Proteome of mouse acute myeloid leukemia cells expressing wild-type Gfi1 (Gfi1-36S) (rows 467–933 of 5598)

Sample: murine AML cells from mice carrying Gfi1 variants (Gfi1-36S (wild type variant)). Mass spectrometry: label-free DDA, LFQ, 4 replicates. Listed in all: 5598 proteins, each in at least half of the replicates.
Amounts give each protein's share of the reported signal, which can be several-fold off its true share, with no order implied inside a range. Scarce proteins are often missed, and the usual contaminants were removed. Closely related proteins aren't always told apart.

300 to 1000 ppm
Aars1 – Alanine--tRNA ligase, cytoplasmic
Abce1 – ATP-binding cassette sub-family E member 1
Acadl – Long-chain specific acyl-CoA dehydrogenase, mitochondrial
Acin1 – Apoptotic chromatin condensation inducer in the nucleus
Acy1 – Aminoacylase-1
Adh5 – Alcohol dehydrogenase class-3
Adsl – Adenylosuccinate lyase
Adss2 – Adenylosuccinate synthetase isozyme 2
Ahsa1 – Activator of 90 kDa heat shock protein ATPase homolog 1
Anp32e – Acidic leucine-rich nuclear phosphoprotein 32 family member E
Api5 – Apoptosis inhibitor 5
Arhgap17 – Rho GTPase-activating protein 17
Arhgef1 – Rho guanine nucleotide exchange factor 1
Arhgef2 – Rho guanine nucleotide exchange factor 2
Ass1 – Argininosuccinate synthase
Atox1 – Copper transport protein ATOX1
Atp5pd – ATP synthase peripheral stalk subunit d, mitochondrial
Baz1b – Tyrosine-protein kinase BAZ1B
Bid – BH3-interacting domain death agonist
Bin2 – Bridging integrator 2
Blmh – Bleomycin hydrolase
Bub3 – Mitotic checkpoint protein BUB3
Capn1 – Calpain-1 catalytic subunit
Caprin1 – Caprin-1
Clta – Clathrin light chain A
Cmpk1 – UMP-CMP kinase
Cnbp – CCHC-type zinc finger nucleic acid binding protein
Copg1 – Coatomer subunit gamma-1
Coro1b – Coronin-1B
Cox4i1 – Cytochrome c oxidase subunit 4 isoform 1, mitochondrial
Cox5a – Cytochrome c oxidase subunit 5A, mitochondrial
Cox6a1 – Cytochrome c oxidase subunit 6A1, mitochondrial
Ctsa – Lysosomal protective protein
Ctsb – Cathepsin B
Ctsd – Cathepsin D
Dbi – Acyl-CoA-binding protein
Ddx17 – Probable ATP-dependent RNA helicase DDX17
Diaph1 – Protein diaphanous homolog 1
Dkc1 – H/ACA ribonucleoprotein complex subunit DKC1
Dld – Dihydrolipoyl dehydrogenase, mitochondrial
Dnm2 – Dynamin-2
Dpp3 – Dipeptidyl peptidase 3
Efhd2 – EF-hand domain-containing protein D2
Eif2s1 – Eukaryotic translation initiation factor 2 subunit 1
Eif3e – Eukaryotic translation initiation factor 3 subunit E
Eif3g – Eukaryotic translation initiation factor 3 subunit G
Eif3m – Eukaryotic translation initiation factor 3 subunit M
Eif4a3 – Eukaryotic initiation factor 4A-III
Eif4b – Eukaryotic translation initiation factor 4B
Elavl1 – ELAV-like protein 1
Erap1 – Endoplasmic reticulum aminopeptidase 1
Erp29 – Endoplasmic reticulum resident protein 29
Erp44 – Endoplasmic reticulum resident protein 44
Etfb – Electron transfer flavoprotein subunit beta
Ezr – Ezrin
Fdps – Farnesyl pyrophosphate synthase
Fh – Fumarate hydratase, mitochondrial
Fkbp4 – Peptidyl-prolyl cis-trans isomerase FKBP4
Fmnl1 – Formin-like protein 1
Fubp1 – Far upstream element-binding protein 1
Gars1 – Glycine--tRNA ligase
Git2 – GIT ArfGAP 2
Glg1 – Golgi apparatus protein 1
Gmps – GMP synthase [glutamine-hydrolyzing]
Grb2 – Growth factor receptor-bound protein 2
Gspt1 – Eukaryotic peptide chain release factor GTP-binding subunit ERF3A
Hadhb – Trifunctional enzyme subunit beta, mitochondrial
Hcfc1 – Host cell factor 1
Hdgf – Hepatoma-derived growth factor
Hnrnpul1 – Heterogeneous nuclear ribonucleoprotein U-like protein 1
Hspe1 – 10 kDa heat shock protein, mitochondrial
Huwe1 – E3 ubiquitin-protein ligase HUWE1
Ide – Insulin-degrading enzyme
Idh3a – Isocitrate dehydrogenase [NAD] subunit alpha, mitochondrial
Idi1 – Isopentenyl-diphosphate Delta-isomerase 1
Ilf3 – Interleukin enhancer-binding factor 3
Immt – MICOS complex subunit Mic60
Impa1 – Inositol monophosphatase 1
Ipo7 – Importin-7
Irf2bp2 – Interferon regulatory factor 2-binding protein 2
Khdrbs1 – KH domain-containing, RNA-binding, signal transduction-associated protein 1
Lap3 – Cytosol aminopeptidase
Lars1 – Leucine--tRNA ligase, cytoplasmic
Lasp1 – LIM and SH3 domain protein 1
Lig1 – DNA ligase 1
Lsp1 – Lymphocyte-specific protein 1
Ltf – Lactotransferrin
Luc7l2 – Putative RNA-binding protein Luc7-like 2
Macf1 – Microtubule-actin cross-linking factor 1, isoforms 1/2/3/4
Mapk14 – Mitogen-activated protein kinase 14
Mars1 – Methionine--tRNA ligase, cytoplasmic
Mat2a – S-adenosylmethionine synthase isoform type-2
Mthfd1l – Monofunctional C1-tetrahydrofolate synthase, mitochondrial
Mvp – Major vault protein
Nans – N-acetylneuraminate-9-phosphate synthase
Ncapd2 – Condensin complex subunit 1
Nop58 – Nucleolar protein 58
Npc2 – NPC intracellular cholesterol transporter 2
Nsfl1c – NSFL1 cofactor p47
Nsun2 – RNA cytosine C(5)-methyltransferase NSUN2
Nucb1 – Nucleobindin-1
Nudc – Nuclear migration protein nudC
Nup155 – Nuclear pore complex protein Nup155
Nup93 – Nuclear pore complex protein Nup93
Ola1 – Obg-like ATPase 1
Ostf1 – Osteoclast-stimulating factor 1
Pds5a – Sister chromatid cohesion protein PDS5 homolog A
Pfas – Phosphoribosylformylglycinamidine synthase
Pfkl – ATP-dependent 6-phosphofructokinase, liver type
Pgls – 6-phosphogluconolactonase
Plcg2 – 1-phosphatidylinositol 4,5-bisphosphate phosphodiesterase gamma-2
Plin3 – Perilipin-3
Pnkp – Bifunctional polynucleotide phosphatase/kinase
Ppib – Peptidyl-prolyl cis-trans isomerase B
Prdx2 – Peroxiredoxin-2
Prep – Prolyl endopeptidase
Prkcsh – Glucosidase 2 subunit beta
Psat1 – Phosphoserine aminotransferase
Psma2 – Proteasome subunit alpha type-2
Psmb10 – Proteasome subunit beta type-10
Psmc1 – 26S proteasome regulatory subunit 4
Psmc2 – 26S proteasome regulatory subunit 7
Psmc5 – 26S proteasome regulatory subunit 8
Psmc6 – 26S proteasome regulatory subunit 10B
Psmd6 – 26S proteasome non-ATPase regulatory subunit 6
Ptpa – Serine/threonine-protein phosphatase 2A activator
Qars1 – Glutamine--tRNA ligase
Rab11b – Ras-related protein Rab-11B
Rab14 – Ras-related protein Rab-14
Rab1a – Ras-related protein Rab-1A
Rab44 – Ras-related protein Rab-44
Raly – RNA-binding protein Raly
Rap1b – Ras-related protein Rap-1b
Rars1 – Arginine--tRNA ligase, cytoplasmic
Rbm39 – RNA-binding protein 39
Rbmxl1 – RNA binding motif protein, X-linked-like-1
Rhog – Rho-related GTP-binding protein RhoG
Rnf213 – E3 ubiquitin-protein ligase RNF213
Rpl18 – Large ribosomal subunit protein eL18
Rpl22 – Large ribosomal subunit protein eL22
Rpl24 – Large ribosomal subunit protein eL24
Rpl27 – Large ribosomal subunit protein eL27
Rpl28 – Large ribosomal subunit protein eL28
Rpl30 – Large ribosomal subunit protein eL30
Rpl31 – Large ribosomal subunit protein eL31
Rpl34 – Large ribosomal subunit protein eL34
Rpl35a – Large ribosomal subunit protein eL33
Rps11 – Small ribosomal subunit protein uS17
Rps21 – Small ribosomal subunit protein eS21
Rps23 – Small ribosomal subunit protein uS12
Rps27l – Small ribosomal subunit protein eS27-like
Rps28 – Small ribosomal subunit protein eS28
Rsu1 – Ras suppressor protein 1
Rtcb – RNA-splicing ligase RtcB homolog
Ruvbl2 – RuvB-like 2
S100a4 – Protein S100-A4
Samhd1 – Deoxynucleoside triphosphate triphosphohydrolase SAMHD1
Sec31a – Protein transport protein Sec31A
Sf3a3 – Splicing factor 3A subunit 3
Sf3b2 – Splicing factor 3B subunit 2
Smarca5 – SWI/SNF-related matrix-associated actin-dependent regulator of chromatin subfamily A member 5
Smc2 – Structural maintenance of chromosomes protein 2
Smc4 – Structural maintenance of chromosomes protein 4
Smchd1 – Structural maintenance of chromosomes flexible hinge domain-containing protein 1
Snrpd2 – Small nuclear ribonucleoprotein Sm D2
Snu13 – NHP2-like protein 1
Srm – Spermidine synthase
Srrm2 – Serine/arginine repetitive matrix protein 2
Srrt – Serrate RNA effector molecule homolog
Srsf2 – Serine/arginine-rich splicing factor 2
Srsf3 – Serine/arginine-rich splicing factor 3
Ssr4 – Translocon-associated protein subunit delta
Ssrp1 – FACT complex subunit SSRP1
Stat1 – Signal transducer and activator of transcription 1
Stom – Stomatin
Strap – Serine-threonine kinase receptor-associated protein
Sun2 – SUN domain-containing protein 2
Supt16h – FACT complex subunit SPT16
Tapbp – Tapasin
Tars1 – Threonine--tRNA ligase 1, cytoplasmic
Tcof1 – Treacle protein
Tnpo1 – Transportin-1
Tpm4 – Tropomyosin alpha-4 chain
Tpp2 – Tripeptidyl-peptidase 2
Trap1 – Heat shock protein 75 kDa, mitochondrial
Txndc5 – Thioredoxin domain-containing protein 5
Uap1l1 – UDP-N-acetylhexosamine pyrophosphorylase-like protein 1
Uba2 – SUMO-activating enzyme subunit 2
Ube2i – SUMO-conjugating enzyme UBC9
Ube2n – Ubiquitin-conjugating enzyme E2 N
Upf1 – Regulator of nonsense transcripts 1
Usp14 – Ubiquitin carboxyl-terminal hydrolase 14
Usp7 – Ubiquitin carboxyl-terminal hydrolase 7
Vapa – Vesicle-associated membrane protein-associated protein A
Xdh – Xanthine dehydrogenase/oxidase
Ywhaq – 14-3-3 protein theta

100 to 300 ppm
Abracl – Costars family protein ABRACL
Acaa2 – 3-ketoacyl-CoA thiolase, mitochondrial
Acads – Short-chain specific acyl-CoA dehydrogenase, mitochondrial
Acat1 – Acetyl-CoA acetyltransferase, mitochondrial
Actr1a – Alpha-centractin
Aimp2 – Aminoacyl tRNA synthase complex-interacting multifunctional protein 2
Akr1a1 – Aldo-keto reductase family 1 member A1
Alb – Albumin
Aldh16a1 – Aldehyde dehydrogenase family 16 member A1
Aldh18a1 – Delta-1-pyrroline-5-carboxylate synthase
Aldh9a1 – 4-trimethylaminobutyraldehyde dehydrogenase
Amdhd2 – N-acetylglucosamine-6-phosphate deacetylase
Ankrd44 – Serine/threonine-protein phosphatase 6 regulatory ankyrin repeat subunit B
Anxa11 – Annexin A11
Ap1m1 – AP-1 complex subunit mu-1
Ap2a2 – AP-2 complex subunit alpha-2
Ap2b1 – AP-2 complex subunit beta
Arcn1 – Coatomer subunit delta
Arhgap1 – Rho GTPase-activating protein 1
Arhgef6 – Rho guanine nucleotide exchange factor 6
Arid1a – AT-rich interactive domain-containing protein 1A
Atp2a3 – Sarcoplasmic/endoplasmic reticulum calcium ATPase 3
Atp5f1c – ATP synthase F(1) complex subunit gamma, mitochondrial
Atp5pb – ATP synthase peripheral stalk subunit b, mitochondrial
Atp6v1e1 – V-type proton ATPase subunit E 1
Atxn2l – Ataxin-2-like protein
Bclaf1 – Bcl-2-associated transcription factor 1
Bola2 – BolA-like protein 2
Btf3 – Transcription factor BTF3
Bzw1 – eIF5-mimic protein 2
Cacybp – Calcyclin-binding protein
Casp8 – Caspase-8
Cat – Catalase
Ccar2 – Cell cycle and apoptosis regulator protein 2
Ccdc88b – Coiled-coil domain-containing protein 88B
Cd44 – CD44 antigen
Cdc5l – Cell division cycle 5-like protein
Cdk6 – Cyclin-dependent kinase 6
Celf2 – CUGBP Elav-like family member 2
Chmp4b – Charged multivesicular body protein 4b
Clint1 – Clathrin interactor 1
Cmtm7 – CKLF-like MARVEL transmembrane domain-containing protein 7
Cnot1 – CCR4-NOT transcription complex subunit 1
Col1a1 – Collagen alpha-1(I) chain
Commd2 – COMM domain-containing protein 2
Cope – Coatomer subunit epsilon
Coro1c – Coronin-1C
Cox5b – Cytochrome c oxidase subunit 5B, mitochondrial
Cox6c – Cytochrome c oxidase subunit 6C
Cpne1 – Copine-1
Csde1 – Cold shock domain-containing protein E1
Csnk2a1 – Casein kinase II subunit alpha
Csrp1 – Cysteine and glycine-rich protein 1
Cstb – Cystatin-B
Cul4b – Cullin-4B
Cyfip1 – Cytoplasmic FMR1-interacting protein 1
Dbnl – Drebrin-like protein
Dcps – m7GpppX diphosphatase
Dctn1 – Dynactin subunit 1
Ddt – D-dopachrome decarboxylase
Ddx39a – ATP-dependent RNA helicase DDX39A
Ddx46 – Probable ATP-dependent RNA helicase DDX46
Dek – Protein DEK
Dnaja1 – DnaJ homolog subfamily A member 1
Dnaja2 – DnaJ homolog subfamily A member 2
Dnajc10 – DnaJ homolog subfamily C member 10
Dnajc13 – DnaJ heat shock protein family (Hsp40) member C13
Dnajc8 – DnaJ homolog subfamily C member 8
Dock10 – Dedicator of cytokinesis protein 10
Dut – Deoxyuridine 5'-triphosphate nucleotidohydrolase
Dync1li1 – Cytoplasmic dynein 1 light intermediate chain 1
Echs1 – Enoyl-CoA hydratase, mitochondrial
Ehd4 – EH domain-containing protein 4
Eif1 – Eukaryotic translation initiation factor 1
Eif2s2 – Eukaryotic translation initiation factor 2 subunit 2
Eif3d – Eukaryotic translation initiation factor 3 subunit D
Eif3h – Eukaryotic translation initiation factor 3 subunit H
Eif3k – Eukaryotic translation initiation factor 3 subunit K
Eif4g2 – Eukaryotic translation initiation factor 4 gamma 2
Eif4h – Eukaryotic translation initiation factor 4H
Eif5b – Eukaryotic translation initiation factor 5B
Eif6 – Eukaryotic translation initiation factor 6
Eloc – Elongin-C
Emb – Embigin
Erh – Enhancer of rudimentary homolog
Ero1a – ERO1-like protein alpha
Esd – S-formylglutathione hydrolase
Etf1 – Eukaryotic peptide chain release factor subunit 1
Fam107b – Protein FAM107B
Farsa – Phenylalanine--tRNA ligase alpha subunit
Farsb – Phenylalanine--tRNA ligase beta subunit
Fkbp1a – Peptidyl-prolyl cis-trans isomerase FKBP1A
Fkbp3 – Peptidyl-prolyl cis-trans isomerase FKBP3
Flii – Protein flightless-1 homolog
G3bp2 – Ras GTPase-activating protein-binding protein 2
Gatd3 – Glutamine amidotransferase-like class 1 domain-containing protein 3, mitochondrial
Gatm – Glycine amidinotransferase, mitochondrial
Gbp3 – Guanylate-binding protein 3
Glo1 – Lactoylglutathione lyase
Glod4 – Glyoxalase domain-containing protein 4
Glrx3 – Glutaredoxin-3
Grk2 – Beta-adrenergic receptor kinase 1
Grn – Progranulin
Gstp1 – Glutathione S-transferase P 1
H1-0 – Histone H1.0
H2-K1 – H-2 class I histocompatibility antigen, K-B alpha chain
Hdac1 – Histone deacetylase 1
Heatr1 – HEAT repeat-containing protein 1
Hexa – Beta-hexosaminidase subunit alpha
Hexb – Beta-hexosaminidase subunit beta
Hk1 – Hexokinase-1
Hk2 – Hexokinase-2
Hnrnpll – Heterogeneous nuclear ribonucleoprotein L-like
Hsd17b11 – Estradiol 17-beta-dehydrogenase 11
Hsd17b4 – Peroxisomal multifunctional enzyme type 2
Ifi30 – Gamma-interferon-inducible lysosomal thiol reductase
Igf2bp3 – Insulin-like growth factor 2 mRNA-binding protein 3
Il16 – Pro-interleukin-16
Iqgap2 – Ras GTPase-activating-like protein IQGAP2
Isyna1 – Inositol-3-phosphate synthase 1
Itgal – Integrin alpha-L
Kif5b – Kinesin-1 heavy chain
Larp1 – La-related protein 1
Lman1 – Protein ERGIC-53
Lman2 – Vesicular integral-membrane protein VIP36
Lmnb2 – Lamin-B2
Lnpep – Leucyl-cystinyl aminopeptidase
Lonp1 – Lon protease homolog, mitochondrial
Lrrfip1 – Leucine-rich repeat flightless-interacting protein 1
Ly6c2/Ly6c1 – Lymphocyte antigen 6C2
Mapkapk2 – MAP kinase-activated protein kinase 2
Mapre1 – Microtubule-associated protein RP/EB family member 1
Mbnl1 – Muscleblind-like protein 1
Me2 – NAD-dependent malic enzyme, mitochondrial
Metap2 – Methionine aminopeptidase 2
Mogs – Mannosyl-oligosaccharide glucosidase
Mri1 – Methylthioribose-1-phosphate isomerase
Mta2 – Metastasis-associated protein MTA2
Mtdh – Protein LYRIC
Mtrex – Exosome RNA helicase MTR4
Myl1 – Myosin light chain 1/3, skeletal muscle isoform
Myo18a – Unconventional myosin-XVIIIa
Myo1f – Unconventional myosin-If
Naa15 – N-alpha-acetyltransferase 15, NatA auxiliary subunit
Naca – Nascent polypeptide-associated complex subunit alpha, muscle-specific form
Nampt – Nicotinamide phosphoribosyltransferase
Nars1 – Asparagine--tRNA ligase, cytoplasmic
Nckap1l – Nck-associated protein 1-like
Ndufa4 – Cytochrome c oxidase subunit NDUFA4
Ndufs1 – NADH-ubiquinone oxidoreductase 75 kDa subunit, mitochondrial
Nfatc2ip – NFATC2-interacting protein
Ngp – Neutrophilic granule protein
Nolc1 – Nucleolar and coiled-body phosphoprotein 1
Nomo1 – BOS complex subunit NOMO1
Npepps – Puromycin-sensitive aminopeptidase
Nrdc – Nardilysin
Nsf – Vesicle-fusing ATPase
Nt5c – 5'(3')-deoxyribonucleotidase, cytosolic type
Nup205 – Nucleoporin 205
Oat – Ornithine aminotransferase, mitochondrial
Otub1 – Ubiquitin thioesterase OTUB1
Parvg – Gamma-parvin
Pds5b – Sister chromatid cohesion protein PDS5 homolog B
Pgm1 – Phosphoglucomutase-1
Pitpna – Phosphatidylinositol transfer protein alpha isoform
Pitrm1 – Presequence protease, mitochondrial
Plaa – Phospholipase A-2-activating protein
Pnn – Pinin
Pold1 – DNA polymerase delta catalytic subunit
Polr2a – DNA-directed RNA polymerase II subunit RPB1
Ppa1 – Inorganic pyrophosphatase
Ppm1g – Protein phosphatase 1G
Ppp2ca – Serine/threonine-protein phosphatase 2A catalytic subunit alpha isoform
Ppp6r1 – Serine/threonine-protein phosphatase 6 regulatory subunit 1
Pram1 – PML-RARA-regulated adapter molecule 1
Prmt1 – Protein arginine N-methyltransferase 1
Prps2 – Ribose-phosphate pyrophosphokinase 2
Prrc2c – Protein PRRC2C
Prtn3 – Myeloblastin
Psip1 – PC4 and SFRS1-interacting protein
Psma4 – Proteasome subunit alpha type-4
Psmb4 – Proteasome subunit beta type-4
Psmb8 – Proteasome subunit beta type-8
Psmc3 – 26S proteasome regulatory subunit 6A
Psmd12 – 26S proteasome non-ATPase regulatory subunit 12
Psmd3 – 26S proteasome non-ATPase regulatory subunit 3
Psmd5 – 26S proteasome non-ATPase regulatory subunit 5
Psme3 – Proteasome activator complex subunit 3
Ptgr1 – Prostaglandin reductase 1
Rab2a – Ras-related protein Rab-2A
Rab5c – Ras-related protein Rab-5C
Rad23b – UV excision repair protein RAD23 homolog B
Rangap1 – Ran GTPase-activating protein 1
Rasgrp2 – RAS guanyl-releasing protein 2
Raver1 – Ribonucleoprotein PTB-binding 1
Rbm14 – RNA-binding protein 14
Rbm25 – RNA-binding protein 25
Rbm8a – RNA-binding protein 8A
Rcc1 – Regulator of chromosome condensation
Rdx – Radixin
Rpa1 – Replication protein A 70 kDa DNA-binding subunit
Rpl21 – Large ribosomal subunit protein eL21
Rpl29 – Large ribosomal subunit protein eL29
Rps15 – Small ribosomal subunit protein uS19
Rrm1 – Ribonucleoside-diphosphate reductase large subunit
S100a11 – Protein S100-A11
S100a6 – Protein S100-A6
Sae1 – SUMO-activating enzyme subunit 1
Sarnp – SAP domain-containing ribonucleoprotein
Sars1 – Serine--tRNA ligase, cytoplasmic
Scp2 – Sterol carrier protein 2
Sec23b – Protein transport protein Sec23B
Sec61a1 – Protein transport protein Sec61 subunit alpha isoform 1
Selenbp1/Selenbp2 – Methanethiol oxidase
Septin2 – Septin-2
Septin7 – Septin-7
Septin9 – Septin-9
Sf1 – Splicing factor 1
Shmt1 – Serine hydroxymethyltransferase, cytosolic
Slk – STE20-like serine/threonine-protein kinase
Smarca4 – SWI/SNF-related matrix-associated actin-dependent regulator of chromatin subfamily A member 4
Smarcc2 – SWI/SNF complex subunit SMARCC2
Snrnp70 – U1 small nuclear ribonucleoprotein 70 kDa
Snrpa – U1 small nuclear ribonucleoprotein A
Snrpa1 – U2 small nuclear ribonucleoprotein A'
Snrpb/Snrpn – Small nuclear ribonucleoprotein-associated protein B
Snrpd1 – Small nuclear ribonucleoprotein Sm D1
Snrpd3 – Small nuclear ribonucleoprotein Sm D3
Snx1 – Sorting nexin-1
Snx2 – Sorting nexin-2
Snx5 – Sorting nexin-5
Son – Protein SON
Srp72 – Signal recognition particle subunit SRP72
Srsf6 – Serine/arginine-rich splicing factor 6
St13 – Hsc70-interacting protein
Stk26 – Serine/threonine-protein kinase 26
Stt3a – Dolichyl-diphosphooligosaccharide--protein glycosyltransferase subunit STT3A
Sumo2 – Small ubiquitin-related modifier 2
Supt5h – Transcription elongation factor SPT5
Syk – Tyrosine-protein kinase SYK
Tap1 – Antigen peptide transporter 1
Tap2 – Antigen peptide transporter 2
Tcerg1 – Transcription elongation regulator 1
Tcirg1 – V-type proton ATPase subunit a
Tmed10 – Transmembrane emp24 domain-containing protein 10
Top1 – DNA topoisomerase 1
Top2b – DNA topoisomerase 2-beta
Tor1aip1 – Torsin-1A-interacting protein 1
Tra2b – Transformer-2 protein homolog beta
Tsn – Translin
Tuba4a – Tubulin alpha-4A chain
Txnl1 – Thioredoxin-like protein 1
U2af1 – Splicing factor U2AF 35 kDa subunit
U2surp – U2 snRNP-associated SURP motif-containing protein
Ube2k – Ubiquitin-conjugating enzyme E2 K
Ubr4 – E3 ubiquitin-protein ligase UBR4
Ubtf – Nucleolar transcription factor 1
Uchl5 – Ubiquitin carboxyl-terminal hydrolase isozyme L5
Ugt1a7 – UDP-glucuronosyltransferase 1A7
Uhrf1 – E3 ubiquitin-protein ligase UHRF1
Uqcrfs1 – Cytochrome b-c1 complex subunit Rieske, mitochondrial
Uso1 – General vesicular transport factor p115
Usp9x – Ubiquitin carboxyl-terminal hydrolase 9X
Vdac3 – Non-selective voltage-gated ion channel VDAC3
Vps13c – Intermembrane lipid transfer protein VPS13C
Vps29 – Vacuolar protein sorting-associated protein 29
Vps4b – Vacuolar protein sorting-associated protein 4B
Vrk1 – Serine/threonine-protein kinase VRK1
Xrn2 – 5'-3' exoribonuclease 2
Yars1 – Tyrosine--tRNA ligase, cytoplasmic
Ywhah – 14-3-3 protein eta